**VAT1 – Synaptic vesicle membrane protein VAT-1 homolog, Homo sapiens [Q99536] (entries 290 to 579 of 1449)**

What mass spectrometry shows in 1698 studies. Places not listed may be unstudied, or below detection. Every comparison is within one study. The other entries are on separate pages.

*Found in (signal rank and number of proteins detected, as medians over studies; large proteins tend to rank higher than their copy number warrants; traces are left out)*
- mammary epithelial and breast cancer cell lines | rank 420 of 4300 (1 study)
- OE19 cells | rank 360 of 3200 (1 study)
- ReN-derived astrocytes | rank 310 of 2300 (1 study)
- endometrial organoids | rank 210 of 1100 (1 study)
- ovarian tumor | rank 550 of 7300 (3 studies, 540 to 580)
- bronchial epithelial cells (Homo sapiens with Severe acute respiratory syndrome coronavirus 2) | rank 470 of 5400 (1 study)
- ARPE-19 cells | rank 520 of 6600 (2 studies, 230 to 820)
- SaOS-2 cells | rank 540 of 7000 (1 study)
- maternal-fetal contact region | rank 230 of 1200 (1 study)
- kidney cortex | rank 360 of 3100 (3 studies, 120 to 830)
- SK-N-BE(2)-C cells | rank 450 of 4700 (1 study)
- keratinocytes | rank 420 of 4100 (6 studies, 170 to 1700)
- skull bone marrow | rank 430 of 4300 (1 study)
- mitral valve | rank 290 of 1900 (2 studies, 240 to 330)
- metastatic pancreatic ductal adenocarcinoma tumor | rank 560 of 7000 (1 study)
- glomeruli | rank 270 of 1600 (3 studies, 120 to 390)
- embryonic stem cells | rank 570 of 7100 (6 studies, 310 to 1200)
- GAMG cells | rank 560 of 7000 (2 studies, 540 to 580)
- jejunal mucosa | rank 540 of 6400 (1 study)
- 2-cell embryo | rank 530 of 6100 (1 study)
- iPSC-derived cardiomyocyte differentiation culture | rank 450 of 4400 (1 study)
- teratoma | rank 400 of 3400 (1 study)
- mammary gland | rank 210 of 950 (1 study)
- MRC-5 cells | rank 410 of 3500 (3 studies, 190 to 620)
- HGEK-16 gingival keratinocytes (Homo sapiens with Aggregatibacter aphrophilus) | rank 400 of 3300 (1 study)
- A549 cells | rank 540 of 6200 (31 studies, middle half 370 to 820)
- Mono-Mac-6 cells | rank 530 of 6000 (1 study)
- astrocytes | rank 440 of 4000 (3 studies, 370 to 440)
- bone marrow leukemic blasts | rank 320 of 2200 (1 study)
- PL45 cells | rank 340 of 2500 (1 study)
- BT40 cells | rank 470 of 4600 (1 study)
- premotor cortex | rank 420 of 3700 (1 study)
- HGEK-16 gingival keratinocytes (Homo sapiens with Aggregatibacter aphrophilus with Aggregatibacter actinomycetemcomitans) | rank 400 of 3300 (1 study)
- embryo | rank 240 of 1200 (1 study)
- bile duct | rank 370 of 2800 (2 studies, 260 to 470)
- peripheral blood AML blasts | rank 520 of 5500 (1 study)
- peripheral blood leukemia cells | rank 530 of 5600 (3 studies, 500 to 580)
- PL-21 cells | rank 540 of 5700 (1 study)
- acute myeloid leukemia cells | rank 460 of 4300 (1 study)
- cortical neurons | rank 330 of 2200 (1 study)
- SH-SY5Y cells | rank 600 of 7100 (16 studies, middle half 360 to 780)
- glioblastoma | rank 420 of 3400 (8 studies, middle half 200 to 840)
- breast tumor | rank 400 of 3200 (9 studies, middle half 320 to 550)
- A549 cells (Homo sapiens with Influenza A virus) | rank 600 of 7100 (4 studies, 360 to 1500)
- skeletal muscle organoids | rank 220 of 920 (1 study)
- C-28/I2 cells | rank 440 of 3800 (1 study)
- H9 embryonic stem cells | rank 490 of 4600 (1 study)
- infrarenal aorta | rank 350 of 2300 (1 study)
- pericytes | rank 580 of 6500 (1 study)
- AML blasts | rank 550 of 5800 (2 studies, 530 to 570)
- oocytes | rank 320 of 1900 (1 study)
- PC-3 cells | rank 580 of 6400 (9 studies, middle half 480 to 700)
- Ewing sarcoma cells | rank 620 of 7300 (1 study)
- TT cells | rank 660 of 8100 (1 study)
- cortical plate | rank 370 of 2600 (1 study)
- ovarian carcinoma | rank 490 of 4400 (1 study)
- KARPAS-45 cells | rank 430 of 3400 (1 study)
- head and neck squamous cell carcinoma tumor | rank 710 of 9200 (1 study)
- cartilage chondrocytes | rank 410 of 3100 (1 study)
- 3D intestinal model | rank 240 of 1100 (1 study)
- Huh7 cells | rank 620 of 6900 (13 studies, middle half 400 to 680)
- SK-N-BE(2) cells | rank 610 of 6600 (2 studies, 440 to 780)
- germinal vesicle oocytes | rank 580 of 6000 (1 study)
- ChiPS4 cells | rank 460 of 3900 (1 study)
- HGEK-16 gingival keratinocytes (Homo sapiens with Aggregatibacter actinomycetemcomitans) | rank 430 of 3300 (1 study)
- esophagus | rank 390 of 2800 (6 studies, 310 to 1100)
- synovial membrane | rank 630 of 7000 (1 study)
- meninges | rank 400 of 2800 (2 studies, 330 to 470)
- epidermal keratinocytes | rank 410 of 2900 (3 studies, 250 to 780)
- neurons | rank 580 of 5800 (1 study)
- epidermis of skin equivalent | rank 460 of 3700 (1 study)
- A2780 cells | rank 650 of 7300 (3 studies, 280 to 1200)
- T47D cells | rank 500 of 4300 (8 studies, middle half 430 to 890)
- sonicate fluid | rank 330 of 1900 (2 studies, 280 to 390)
- NCI-H660 cells | rank 750 of 9500 (1 study)
- HFF-1 cells (Homo sapiens with Monkeypox virus) | rank 430 of 3000 (1 study)
- RD cells | rank 680 of 7700 (2 studies, 420 to 940)
- cerebellar white matter | rank 230 of 890 (1 study)
- carotid atherosclerotic plaque | rank 430 of 3000 (2 studies, 360 to 490)
- bronchial epithelial cells | rank 470 of 3700 (3 studies, 350 to 1300)
- saliva | rank 220 of 780 (8 studies, middle half 200 to 240)
- HGEK-16 gingival keratinocytes | rank 440 of 3100 (1 study)
- HK-2 cells (Homo sapiens with Severe acute respiratory syndrome coronavirus 2) | rank 520 of 4300 (1 study)
- T24 cells | rank 520 of 4400 (4 studies, 290 to 960)
- pancreatic stroma | rank 350 of 2000 (1 study)
- SK-OV-3 cells | rank 490 of 3900 (5 studies, 100 to 670)
- right atrial appendage | rank 500 of 3900 (1 study)
- Patu-T cells | rank 420 of 2800 (1 study)
- SCC13 cells | rank 520 of 4400 (1 study)
- dermal interstitial fluid | rank 280 of 1300 (1 study)
- uterine fluid | rank 390 of 2400 (1 study)
- U251 cells | rank 590 of 5400 (3 studies, 540 to 690)
- tonsil | rank 480 of 3600 (2 studies, 400 to 560)
- LP-1 cells | rank 720 of 8100 (1 study)
- N/TERT keratinocytes | rank 550 of 4700 (1 study)
- U2OS cells | rank 560 of 4800 (20 studies, middle half 460 to 760)
- epidermis | rank 350 of 1900 (5 studies, 120 to 530)
- seminal plasma | rank 220 of 780 (1 study)
- internal thoracic artery endothelial cells | rank 440 of 3000 (1 study)
- Calu-3 cells (Homo sapiens with Severe acute respiratory syndrome coronavirus 2) | rank 700 of 7400 (4 studies, 390 to 930)
- glomerulus | rank 350 of 1800 (5 studies, 160 to 430)
- monocyte-derived dendritic cells | rank 370 of 2100 (1 study)
- LOUCY cells | rank 490 of 3600 (1 study)
- NCI-H838 cells | rank 460 of 3100 (1 study)
- iPSC-derived cardiac cells | rank 680 of 6800 (1 study)
- Hep3B2.1-7 cells | rank 660 of 6600 (1 study)
- nasal mucosa | rank 400 of 2400 (2 studies, 280 to 530)
- honeycomb cyst airway | rank 490 of 3500 (1 study)
- bone marrow | rank 510 of 3800 (2 studies, 310 to 710)
- A549 cells (Homo sapiens with Influenza B virus) | rank 600 of 5300 (1 study)
- BT-549 cells | rank 630 of 5900 (4 studies, 390 to 990)
- MV4-11 cells | rank 660 of 6300 (6 studies, 530 to 1300)
- AML cells | rank 630 of 5800 (4 studies, 300 to 1600)
- kidney | rank 430 of 2700 (10 studies, middle half 360 to 540)
- HLE-B3 cells | rank 570 of 4600 (1 study)
- SNU-423 cells | rank 680 of 6600 (1 study)
- WM989-A6-G3 cells | rank 140 of 280 (1 study)
- A375 cells | rank 640 of 5800 (15 studies, middle half 530 to 720)
- SUM159PT cells | rank 630 of 5600 (6 studies, 330 to 1800)
- gastric tumor stroma | rank 330 of 1500 (1 study)
- Calu-3 cells | rank 730 of 7400 (2 studies, 390 to 1100)
- PANC-1 and stellate cell co-culture | rank 400 of 2200 (1 study)
- CD34+ bone marrow cells | rank 540 of 4100 (1 study)
- bladder cancer cell lines | rank 590 of 4900 (1 study)
- monocytes | rank 460 of 2900 (4 studies, 220 to 800)
- neuroepithelial stem cells | rank 480 of 3200 (1 study)
- RKO cells | rank 620 of 5200 (9 studies, middle half 530 to 910)
- differentiated SH-SY5Y cells | rank 310 of 1300 (1 study)
- T-ALL cells | rank 590 of 4800 (2 studies, 430 to 760)
- SF188 cells | rank 450 of 2800 (1 study)
- CD34+ hematopoietic stem/progenitor cells | rank 720 of 7000 (1 study)
- liver microtissues | rank 310 of 1300 (1 study)
- stem cell-derived cardiomyocyte aggregates | rank 540 of 4000 (1 study)
- HEK293 Flp-In cells | rank 790 of 8400 (1 study)
- Caco-2 cells | rank 580 of 4500 (7 studies, 100 to 1500)
- iPSC-derived cardiomyocytes | rank 590 of 4600 (8 studies, middle half 410 to 700)
- OVSAHO cells | rank 610 of 5000 (1 study)
- MOLT-4 cells | rank 650 of 5600 (2 studies, 560 to 730)
- pancreatic cancer cell lines | rank 510 of 3500 (1 study)
- CCRF-CEM cells | rank 520 of 3600 (1 study)
- A549-hACE2 cells | rank 710 of 6700 (1 study)
- HFE cells | rank 360 of 1700 (1 study)
- iPSC-derived astrocytes (Homo sapiens with JC polyomavirus) | rank 760 of 7600 (1 study)
- colon mucosa | rank 540 of 3700 (4 studies, 420 to 610)
- pancreatic tumor epithelium | rank 500 of 3200 (1 study)
- cancer-associated fibroblasts | rank 720 of 6700 (2 studies, 490 to 950)
- gingival crevicular fluid | rank 260 of 880 (1 study)
- placental villi (Homo sapiens with Zika virus) | rank 500 of 3200 (1 study)
- SUP-T1 cells | rank 460 of 2700 (2 studies, 370 to 550)
- neural progenitor cells | rank 670 of 5700 (5 studies, 480 to 840)
- HFFF-TERT fibroblasts | rank 740 of 6900 (2 studies, 550 to 920)
- fibroblasts (Homo sapiens with Murine respirovirus) | rank 760 of 7300 (1 study)
- Expi293F cells | rank 520 of 3400 (1 study)
- PeTa cells | rank 540 of 3700 (1 study)
- K562 cells | rank 690 of 5900 (24 studies, middle half 530 to 1000)
- chronic lymphocytic leukemia cells | rank 550 of 3800 (3 studies, 550 to 920)
- SGBS preadipocytes | rank 460 of 2600 (1 study)
- NCH82 cells | rank 460 of 2600 (1 study)
- AC16 cells (Homo sapiens with Severe acute respiratory syndrome coronavirus 2) | rank 600 of 4400 (1 study)
- small airway | rank 460 of 2600 (1 study)
- sperm | rank 580 of 4000 (7 studies, 210 to 1000)
- HFE145 cells | rank 450 of 2400 (1 study)
- MDA-MB-231 cells | rank 590 of 4100 (40 studies, middle half 370 to 820)
- U1 cells (Homo sapiens with Human immunodeficiency virus 1) | rank 730 of 6400 (1 study)
- placental villi | rank 520 of 3200 (1 study)
- astrocytes (Homo sapiens with Severe acute respiratory syndrome coronavirus 2) | rank 690 of 5600 (1 study)
- high-grade glioma | rank 540 of 3500 (2 studies, 530 to 550)
- iPSC-derived neural cells | rank 840 of 8300 (1 study)
- H1299 cells | rank 790 of 7300 (3 studies, 68 to 980)
- lymph node | rank 420 of 2000 (1 study)
- 3D intestinal model (Homo sapiens with Entamoeba histolytica) | rank 330 of 1200 (1 study)
- arterial media | rank 240 of 670 (1 study)
- A549-hACE2 cells (Homo sapiens with Severe acute respiratory syndrome coronavirus 2) | rank 760 of 6700 (1 study)
- SNU-C5 cells (Homo sapiens with Escherichia coli) | rank 890 of 9100 (1 study)
- pancreatic stellate cells | rank 480 of 2600 (2 studies, 300 to 660)
- pancreas | rank 560 of 3600 (6 studies, 250 to 620)
- thyroid | rank 410 of 1900 (1 study)
- colon | rank 620 of 4300 (9 studies, middle half 490 to 760)
- breast lobules | rank 280 of 900 (1 study)
- colorectal tumor | rank 600 of 4000 (5 studies, 500 to 1100)
- HFFF-TERT fibroblasts (Homo sapiens with Vaccinia virus) | rank 790 of 6900 (2 studies, 610 to 970)
- colorectal cancer organoids | rank 750 of 6200 (3 studies, 510 to 3100)
- HCT116 cells | rank 680 of 5100 (34 studies, middle half 550 to 900)
- placenta | rank 380 of 1600 (3 studies, 310 to 1100)
- OV231 cells | rank 810 of 7200 (1 study)
- lens | rank 280 of 880 (2 studies, 280 to 290)
- sputum | rank 360 of 1400 (4 studies, 190 to 390)
- A375R cells | rank 720 of 5600 (1 study)
- iPS cells | rank 560 of 3400 (5 studies, 360 to 1100)
- SKOV3-IP1 cells | rank 760 of 6300 (1 study)
- amniotic fluid cells | rank 400 of 1800 (3 studies, 300 to 800)
- EBC-1 cells | rank 680 of 5000 (2 studies, 620 to 740)
- PNT1A cells | rank 700 of 5300 (1 study)
- prostate tumor orthograft (Homo sapiens with Mus musculus) | rank 530 of 3000 (1 study)
- HK-2 cells | rank 660 of 4600 (2 studies, 410 to 910)
- bronchoalveolar lavage fluid | rank 420 of 1900 (4 studies, 290 to 680)
- SW48 cells | rank 560 of 3400 (1 study)
- QH cells | rank 580 of 3500 (1 study)
- THP-1 cells | rank 650 of 4400 (19 studies, middle half 410 to 840)
- HEK293 cells | rank 720 of 5500 (52 studies, middle half 500 to 950)
- SNU-C5 cells | rank 880 of 8000 (1 study)
- monocytes (Homo sapiens with Zika virus) | rank 530 of 2800 (1 study)
- MFM223 and MDA-MB-231 cells | rank 830 of 6900 (1 study)
- iPSC-derived neuronal cells | rank 870 of 7600 (1 study)
- PLB-985 cells | rank 760 of 5900 (1 study)
- tumor pericytes | rank 740 of 5600 (1 study)
- drain fluid | rank 380 of 1500 (1 study)
- tumor-associated macrophages | rank 680 of 4700 (2 studies, 110 to 1300)
- SW480 cells | rank 800 of 6500 (9 studies, middle half 530 to 1000)
- cerebral thrombus | rank 230 of 530 (1 study)
- NCM460 cells | rank 370 of 1300 (1 study)
- HFFF-TERT fibroblasts (Homo sapiens with human cytomegalovirus) | rank 770 of 5800 (1 study)
- nasal epithelium ALI culture | rank 660 of 4300 (1 study)
- WaGa cells (Homo sapiens with Merkel cell polyomavirus) | rank 660 of 4200 (1 study)
- HUVEC-CS cells | rank 780 of 5900 (1 study)
- H4 neuroglioma cells | rank 600 of 3500 (1 study)
- A549 cells (Homo sapiens with Simian adenovirus Y25 with Severe acute respiratory syndrome coronavirus 2) | rank 820 of 6400 (1 study)
- pericytes (Homo sapiens with Severe acute respiratory syndrome coronavirus 2) | rank 820 of 6500 (1 study)
- dorsal subventricular zone | rank 290 of 770 (1 study)
- prostate cancer cells | rank 690 of 4500 (4 studies, 300 to 1300)
- endometrium | rank 650 of 4000 (1 study)
- Huh7 cells (Homo sapiens with MERS coronavirus) | rank 850 of 6900 (1 study)
- HMC3 cells | rank 930 of 8100 (2 studies, 550 to 1300)
- nasal epithelium ALI culture (Homo sapiens with Severe acute respiratory syndrome coronavirus 2) | rank 680 of 4300 (1 study)
- colon organoids | rank 610 of 3300 (3 studies, 590 to 1000)
- hippocampal graft (Homo sapiens with Mus musculus) | rank 920 of 7600 (1 study)
- SNU-387 cells | rank 830 of 6300 (2 studies, 250 to 1400)
- frontal lobe | rank 570 of 3000 (1 study)
- mobilized peripheral blood CD34+ cells | rank 960 of 8300 (1 study)
- kidney stone | rank 210 of 400 (1 study)
- HEK293T cells (Homo sapiens with Human immunodeficiency virus 1) | rank 300 of 800 (1 study)
- saliva (microbial community with Homo sapiens) | rank 360 of 1100 (1 study)
- left ventricle myocardium | rank 550 of 2700 (3 studies, 290 to 890)
- follicular fluid | rank 330 of 980 (1 study)
- urothelial tumor cells | rank 650 of 3700 (1 study)
- blastocyst | rank 810 of 5800 (1 study)
- MelJuSo cells | rank 760 of 5000 (2 studies, 740 to 780)
- cerebral cortex | rank 730 of 4600 (6 studies, 420 to 1400)
- PEER cells | rank 620 of 3400 (1 study)
- thrombus | rank 450 of 1800 (2 studies, 330 to 580)
- amnion | rank 500 of 2100 (1 study)
- HAP1 cells | rank 910 of 7000 (12 studies, middle half 720 to 1200)
- enteroids | rank 860 of 6300 (1 study)
- HEK293T cells | rank 760 of 4900 (49 studies, middle half 520 to 970)
- exocrine pancreas parenchyma | rank 540 of 2500 (1 study)
- A549-ACE2 cells (Homo sapiens with Severe acute respiratory syndrome coronavirus 2) | rank 820 of 5700 (3 studies, 480 to 940)
- cervix | rank 230 of 460 (1 study)
- motor cortex | rank 610 of 3000 (1 study)
- NBL-S cells | rank 680 of 3900 (1 study)
- adipocytes | rank 670 of 3700 (2 studies, 500 to 840)
- primary hepatocytes | rank 810 of 5400 (2 studies, 750 to 860)
- dentate gyrus | rank 770 of 4900 (1 study)
- osteosarcoma cells | rank 930 of 7100 (1 study)
- intestinal epithelial cell monolayers | rank 820 of 5500 (1 study)
- BE(2)-C cells | rank 820 of 5400 (2 studies, 310 to 1300)
- RPTEC/TERT1 cells | rank 640 of 3300 (2 studies, 510 to 770)
- abdominal aorta | rank 270 of 600 (1 study)
- LS174T cells | rank 760 of 4700 (2 studies, 260 to 1300)
- HPB-ALL cells | rank 630 of 3200 (1 study)
- pericytes (Homo sapiens with Human immunodeficiency virus 1 with Severe acute respiratory syndrome coronavirus 2) | rank 900 of 6500 (1 study)
- intermediate monocytes | rank 710 of 4100 (1 study)
- hESC-derived organoids | rank 940 of 7200 (1 study)
- Caki-2 cells | rank 510 of 2100 (2 studies, 500 to 520)
- hippocampus | rank 720 of 4100 (4 studies, 370 to 1100)
- cerebellum | rank 690 of 3700 (5 studies, 480 to 1200)
- MCF10A cells | rank 660 of 3400 (11 studies, middle half 550 to 990)
- LS180 cells | rank 1200 of 11000 (1 study)
- pancreatic cancer cells | rank 890 of 6300 (3 studies, 230 to 1700)
- neural stem cell spheroids | rank 580 of 2600 (1 study)
- NCI-H1975 cells | rank 840 of 5500 (2 studies, 270 to 1400)
- medulla oblongata | rank 610 of 2900 (1 study)
- glioblastoma stem cells | rank 610 of 2900 (2 studies, 500 to 730)
- Huh-7 Lunet cells | rank 590 of 2700 (1 study)
- liver spheroids | rank 880 of 5900 (1 study)
- left ventricle | rank 810 of 5000 (5 studies, 660 to 1300)
- CuFi-5 cells | rank 690 of 3700 (1 study)
- MM6 cells | rank 880 of 5900 (1 study)
- OCI-AML2 cells | rank 830 of 5200 (2 studies, 680 to 980)
- Flp-In T-REx 293 cells | rank 1000 of 8300 (1 study)
- MO3.13 cells | rank 490 of 1800 (4 studies, 290 to 600)
- T-REx-293 cells | rank 960 of 7100 (2 studies, 950 to 980)
- THP-1 cells (Homo sapiens with Mycobacterium marinum) | rank 630 of 3100 (1 study)
- intracranial artery | rank 240 of 420 (1 study)
- myoblasts (Homo sapiens with Zika virus) | rank 660 of 3300 (1 study)
- liver | rank 790 of 4700 (20 studies, middle half 620 to 1000)
- epithelial cells | rank 620 of 2900 (1 study)
- COR-L24 cells | rank 1100 of 8500 (1 study)
- kidney organoids | rank 720 of 3800 (2 studies, 660 to 770)
- SCC-25 cells | rank 660 of 3300 (1 study)
- patient-derived glioblastoma cells | rank 740 of 4100 (1 study)